UBB – Polyubiquitin-B in Bos taurus [P0CG53]

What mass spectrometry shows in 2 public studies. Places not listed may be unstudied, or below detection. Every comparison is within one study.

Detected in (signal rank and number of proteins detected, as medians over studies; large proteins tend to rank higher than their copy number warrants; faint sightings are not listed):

• sour cream (microbial community with Bos taurus) | rank 78 of 400 (1 study)
• cottage cheese (microbial community with Bos taurus) | rank 120 of 700 (1 study)
• milk | rank 100 of 160 (1 study)